# Protein content of human OMM2.5 metastatic uveal melanoma cells after 4 hours in DMSO vehicle [1-209 of 3351]

OMM2.5 is a human cell line derived from a metastasis of uveal melanoma, a cancer of the eye's pigmented layer. These cells served as the vehicle control in a study of ergolide, a sesquiterpene lactone from Inula flowers with anti-cancer activity. The cells were cultured in serum-containing medium with 0.5% DMSO for 4 hours and then lysed whole for label-free proteomics.

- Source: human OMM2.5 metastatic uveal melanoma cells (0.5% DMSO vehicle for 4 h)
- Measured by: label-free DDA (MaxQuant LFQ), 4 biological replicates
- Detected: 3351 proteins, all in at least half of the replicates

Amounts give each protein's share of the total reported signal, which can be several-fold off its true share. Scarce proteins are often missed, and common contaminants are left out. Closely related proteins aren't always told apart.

Gene	Accession	Protein name	Amount (ppm)
H2BC14/H2BC15/H2BC9/…	Q99879	Histone H2B type 1-M	20000
ACTB	P60709	Actin, cytoplasmic 1	18000
ENO1	P06733	Alpha-enolase	13000
H4C1	P62805	Histone H4	12000
HSP90AB1	P08238	Heat shock protein HSP 90-beta	11000
VIM	P08670	Vimentin	11000
PPIA	P62937	Peptidyl-prolyl cis-trans isomerase A	10000
NPM1	P06748	Nucleophosmin	10000
TUBA1B/TUBA4A	P68363	Tubulin alpha-1B chain	10000
H2AC18/H2AC20	Q6FI13	Histone H2A type 2-A	10000
TUBB	P07437	Tubulin beta chain	9900
LDHA	P00338	L-lactate dehydrogenase A chain	8100
LDHB	P07195	L-lactate dehydrogenase B chain	7400
PGK1	P00558	Phosphoglycerate kinase 1	7300
H1-4	P10412	Histone H1.4	7000
H3C15/H3C1/H3-4/…	Q71DI3	Histone H3.2	6800
HSPA8	P11142	Heat shock cognate 71 kDa protein	6300
GSTP1	P09211	Glutathione S-transferase P	6300
CFL1	P23528	Cofilin-1	6100
HNRNPA2B1	P22626	Heterogeneous nuclear ribonucleoproteins A2/B1	6100
H1-5	P16401	Histone H1.5	6000
HSPB1	P04792	Heat shock protein beta-1	5900
GAPDH	P04406	Glyceraldehyde-3-phosphate dehydrogenase	5600
EEF1A1/EEF1A1P5	P68104	Elongation factor 1-alpha 1	5500
HSP90AA1	P07900	Heat shock protein HSP 90-alpha	5400
STMN1	P16949	Stathmin	5200
PKM	P14618	Pyruvate kinase PKM	5000
YWHAZ	P63104	14-3-3 protein zeta/delta	5000
RPLP2	P05387	Large ribosomal subunit protein P2	4800
LMNA	P02545	Prelamin-A/C	4800
PFN1	P07737	Profilin-1	4700
RPS27A/UBC	P62979	Ubiquitin-ribosomal protein eS31 fusion protein	4600
ALDOA	P04075	Fructose-bisphosphate aldolase A	4600
CANX	P27824	Calnexin	4200
H2BC21/H2BC3/H2BC17/…	Q16778	Histone H2B type 2-E	4200
MDH2	P40926	Malate dehydrogenase, mitochondrial	4000
ANXA2/ANXA2P2	P07355	Annexin A2	3600
MIF	P14174	Macrophage migration inhibitory factor	3600
ANXA5	P08758	Annexin A5	3600
TPI1	P60174	Triosephosphate isomerase	3400
TKT	P29401	Transketolase	3400
TPM3	A0A087WWU8	Tropomyosin 3	3300
RAN	P62826	GTP-binding nuclear protein Ran	3200
S100A11	P31949	Protein S100-A11	3100
MDH1	P40925	Malate dehydrogenase, cytoplasmic	3100
C1QBP	Q07021	Complement component 1 Q subcomponent-binding protein, mitochondrial	3000
CALR	P27797	Calreticulin	3000
EIF5A/EIF5AL1	P63241	Eukaryotic translation initiation factor 5A-1	3000
HSPA9	P38646	Stress-70 protein, mitochondrial	2900
YWHAE	P62258	14-3-3 protein epsilon	2800
ATP5F1B	P06576	ATP synthase F(1) complex subunit beta, mitochondrial	2800
HSPD1	P10809	60 kDa heat shock protein, mitochondrial	2700
PPIB	P23284	Peptidyl-prolyl cis-trans isomerase B	2600
MRPL13	Q9BYD1	Large ribosomal subunit protein uL13m	2600
LGALS1	P09382	Galectin-1	2600
HSP90B1	P14625	Endoplasmin	2500
NCL	P19338	Nucleolin	2400
RPL31	P62899	Large ribosomal subunit protein eL31	2400
HNRNPC	B4DY08	Heterogeneous nuclear ribonucleoprotein C	2400
EEF2	P13639	Elongation factor 2	2400
NME2	P22392	Nucleoside diphosphate kinase B	2300
RPL9	P32969	Large ribosomal subunit protein uL6	2300
PGAM1/PGAM2	P18669	Phosphoglycerate mutase 1	2300
PDIA3	P30101	Protein disulfide-isomerase A3	2300
HSPA5	P11021	Endoplasmic reticulum chaperone BiP	2300
HNRNPD	Q14103	Heterogeneous nuclear ribonucleoprotein D0	2200
HSPE1	P61604	10 kDa heat shock protein, mitochondrial	2200
ATP5F1A	P25705	ATP synthase F(1) complex subunit alpha, mitochondrial	2200
MYL6	P60660	Myosin light polypeptide 6	2100
RPLP1	P05386	Large ribosomal subunit protein P1	2100
P4HB	P07237	Protein disulfide-isomerase	2100
NAP1L1	P55209	Nucleosome assembly protein 1-like 1	2100
PRDX1	Q06830	Peroxiredoxin-1	2100
CALM3/CALM2/CALM1	P0DP25	Calmodulin-3	2000
RPS25	P62851	Small ribosomal subunit protein eS25	2000
RPL23A	P62750	Large ribosomal subunit protein uL23	2000
CALU	O43852	Calumenin	2000
RPS19	P39019	Small ribosomal subunit protein eS19	2000
SLC25A5	P05141	ADP/ATP translocase 2	2000
HNRNPK	P61978	Heterogeneous nuclear ribonucleoprotein K	1900
RPL7A	P62424	Large ribosomal subunit protein eL8	1900
TPM2	A7XZE4	Beta tropomyosin isoform	1900
TMSB10/TMSB4X	P63313	Thymosin beta-10	1900
VAT1	Q99536	Synaptic vesicle membrane protein VAT-1 homolog	1900
RPS12	P25398	Small ribosomal subunit protein eS12	1900
PEBP1	P30086	Phosphatidylethanolamine-binding protein 1	1800
ST13/ST13P5/ST13P4	P50502	Hsc70-interacting protein	1800
RPA1	P27694	Replication protein A 70 kDa DNA-binding subunit	1800
RPS8	P62241	Small ribosomal subunit protein eS8	1800
PDIA6	Q15084	Protein disulfide-isomerase A6	1800
RANBP1	P43487	Ran-specific GTPase-activating protein	1700
PHGDH	O43175	D-3-phosphoglycerate dehydrogenase	1700
RPSA/RPSA2	P08865	Small ribosomal subunit protein uS2	1700
STIP1	P31948	Stress-induced-phosphoprotein 1	1700
GANAB	Q14697	Neutral alpha-glucosidase AB	1700
S100B	P04271	Protein S100-B	1700
KIFC1	Q9BW19	Kinesin-like protein KIFC1	1700
SUB1	P53999	Activated RNA polymerase II transcriptional coactivator p15	1700
ERP29	P30040	Endoplasmic reticulum resident protein 29	1600
PRKCSH	P14314	Glucosidase 2 subunit beta	1600
CAP1	Q01518	Adenylyl cyclase-associated protein 1	1600
TBCA	O75347	Tubulin-specific chaperone A	1600
HSPA1B/HSPA1A	P0DMV9	Heat shock 70 kDa protein 1B	1600
RPL19	P84098	Large ribosomal subunit protein eL19	1600
RAB7A	P51149	Ras-related protein Rab-7a	1600
ARHGDIA	P52565	Rho GDP-dissociation inhibitor 1	1600
EIF4A1	P60842	Eukaryotic initiation factor 4A-I	1600
BANF1	O75531	Barrier-to-autointegration factor	1600
PRKDC	P78527	DNA-dependent protein kinase catalytic subunit	1600
SUMO2/SUMO4	P61956	Small ubiquitin-related modifier 2	1600
RPS3A	P61247	Small ribosomal subunit protein eS1	1500
PABPC1	P11940	Polyadenylate-binding protein 1	1500
RPL11	P62913	Large ribosomal subunit protein uL5	1500
EEF1D	P29692	Elongation factor 1-delta	1500
LZTS1	Q9Y250	Leucine zipper putative tumor suppressor 1	1500
PYGB	P11216	Glycogen phosphorylase, brain form	1500
PCBP1	Q15365	Poly(rC)-binding protein 1	1500
GLO1	Q04760	Lactoylglutathione lyase	1500
KHDRBS1	Q07666	KH domain-containing, RNA-binding, signal transduction-associated protein 1	1400
SOD1	P00441	Superoxide dismutase [Cu-Zn]	1400
EIF1	P41567	Eukaryotic translation initiation factor 1	1400
HNRNPA1/HNRNPA1L2/HNRNPA1L3	P09651	Heterogeneous nuclear ribonucleoprotein A1	1400
SET	Q01105	Protein SET	1400
EEF1G	P26641	Elongation factor 1-gamma	1400
HNRNPAB	Q99729	Heterogeneous nuclear ribonucleoprotein A/B	1400
PRDX5	P30044	Peroxiredoxin-5, mitochondrial	1400
FEN1	P39748	Flap endonuclease 1	1400
RPS7	P62081	Small ribosomal subunit protein eS7	1400
RPL6	Q02878	Large ribosomal subunit protein eL6	1400
RPL27	P61353	Large ribosomal subunit protein eL27	1400
RPS2	P15880	Small ribosomal subunit protein uS5	1400
RPL7	P18124	Large ribosomal subunit protein uL30	1300
RPLP0/RPLP0P6	P05388	Large ribosomal subunit protein uL10	1300
YWHAB	P31946	14-3-3 protein beta/alpha	1300
CTSD	P07339	Cathepsin D	1300
RPS20	P60866	Small ribosomal subunit protein uS10	1300
PRDX3	P30048	Thioredoxin-dependent peroxide reductase, mitochondrial	1300
LRRC59	Q96AG4	Leucine-rich repeat-containing protein 59	1300
PTGES3	Q15185	Prostaglandin E synthase 3	1200
HNRNPA0	Q13151	Heterogeneous nuclear ribonucleoprotein A0	1200
TUBB4B	P68371	Tubulin beta-4B chain	1200
DDX39B	Q13838	Spliceosome RNA helicase DDX39B	1200
CSE1L	P55060	Exportin-2	1200
RACK1	P63244	Small ribosomal subunit protein RACK1	1200
VDAC1	P21796	Non-selective voltage-gated ion channel VDAC1	1200
MTHFD1L	Q6UB35	Monofunctional C1-tetrahydrofolate synthase, mitochondrial	1200
RPS13	P62277	Small ribosomal subunit protein uS15	1200
RPS27	P42677	Small ribosomal subunit protein eS27	1200
TMEM126A	Q9H061	Transmembrane protein 126A	1200
RPL10A	P62906	Large ribosomal subunit protein uL1	1200
EIF4H	Q15056	Eukaryotic translation initiation factor 4H	1200
TRMT112	Q9UI30	Multifunctional methyltransferase subunit TRM112-like protein	1200
ANP32E	Q9BTT0	Acidic leucine-rich nuclear phosphoprotein 32 family member E	1200
CLIC1	O00299	Chloride intracellular channel protein 1	1200
TAF15	Q92804	TATA-binding protein-associated factor 2N	1200
ATP5PB	P24539	ATP synthase peripheral stalk subunit b, mitochondrial	1200
FLNA	P21333	Filamin-A	1200
RPS3	P23396	Small ribosomal subunit protein uS3	1200
TYRP1	P17643	5,6-dihydroxyindole-2-carboxylic acid oxidase	1200
RPS10/RPS10P5	P46783	Small ribosomal subunit protein eS10	1200
HNRNPU	A0A1W2PPS1	Heterogeneous nuclear ribonucleoprotein U	1100
PA2G4	Q9UQ80	Proliferation-associated protein 2G4	1100
PCNA	P12004	Proliferating cell nuclear antigen	1100
RPL12	P30050	Large ribosomal subunit protein uL11	1100
TXNDC5	Q8NBS9	Thioredoxin domain-containing protein 5	1100
CS	O75390	Citrate synthase, mitochondrial	1100
PMEL	P40967	Melanocyte protein PMEL	1100
RPS4X	P62701	Small ribosomal subunit protein eS4, X isoform	1100
RPS11	P62280	Small ribosomal subunit protein uS17	1100
RPL27A	P46776	Large ribosomal subunit protein uL15	1100
GSTO1	P78417	Glutathione S-transferase omega-1	1100
TXN	P10599	Thioredoxin	1100
CD63	P08962	CD63 antigen	1100
RBBP7	Q16576	Histone-binding protein RBBP7	1100
MYH9	P35579	Myosin-9	1100
MYL12A/MYL12B	P19105	Myosin regulatory light chain 12A	1100
WDR1	O75083	WD repeat-containing protein 1	1000
HMGB1/HMGB1P1	P09429	High mobility group protein B1	1000
AHNAK	Q09666	Neuroblast differentiation-associated protein AHNAK	1000
RAB1A	P62820	Ras-related protein Rab-1A	1000
DDX5	P17844	Probable ATP-dependent RNA helicase DDX5	1000
TPT1	P13693	Translationally-controlled tumor protein	1000
ANP32A	P39687	Acidic leucine-rich nuclear phosphoprotein 32 family member A	1000
RPL4	P36578	Large ribosomal subunit protein uL4	1000
GARS1	P41250	Glycine--tRNA ligase	1000
FABP5	Q01469	Fatty acid-binding protein 5	1000
RPS21	P63220	Small ribosomal subunit protein eS21	1000
YBX1	P67809	Y-box-binding protein 1	1000
S100A1	P23297	Protein S100-A1	1000
FKBP1A/FKBP1C	P62942	Peptidyl-prolyl cis-trans isomerase FKBP1A	990
HNRNPH1	P31943	Heterogeneous nuclear ribonucleoprotein H	990
DDT/DDTL	P30046	D-dopachrome decarboxylase	980
RPL5	P46777	Large ribosomal subunit protein uL18	980
S100A10	P60903	Protein S100-A10	970
RPL3	P39023	Large ribosomal subunit protein uL3	960
DDOST	P39656	Dolichyl-diphosphooligosaccharide--protein glycosyltransferase 48 kDa subunit	960
PDIA4	P13667	Protein disulfide-isomerase A4	960
NDUFA4	O00483	Cytochrome c oxidase subunit NDUFA4	950
RPL13	P26373	Large ribosomal subunit protein eL13	950
PARK7	Q99497	Parkinson disease protein 7	950
SEPTIN9	Q9UHD8	Septin-9	940
ERH	P84090	Enhancer of rudimentary homolog	940
YWHAQ	P27348	14-3-3 protein theta	930
UBE2V1	Q13404	Ubiquitin-conjugating enzyme E2 variant 1	930
FKBP2	P26885	Peptidyl-prolyl cis-trans isomerase FKBP2	930
COX5B	P10606	Cytochrome c oxidase subunit 5B, mitochondrial	930
FASN	P49327	Fatty acid synthase	920
RPL23	P62829	Large ribosomal subunit protein uL14	920
NACA	Q13765	Nascent polypeptide-associated complex subunit alpha	910

The most abundant proteins are those expected of a proliferating cultured cell: core histones, cytoplasmic actin, tubulins, HSP90 and HSC70 chaperones, and glycolytic enzymes such as alpha-enolase, both lactate dehydrogenase chains, phosphoglycerate kinase, GAPDH, pyruvate kinase and aldolase. Vimentin ranks near the top, as is usual for melanoma cells. Values are each protein's share of the total measured intensity, not absolute amounts, and the four replicates are independent cultures of the same cell line, not different individuals.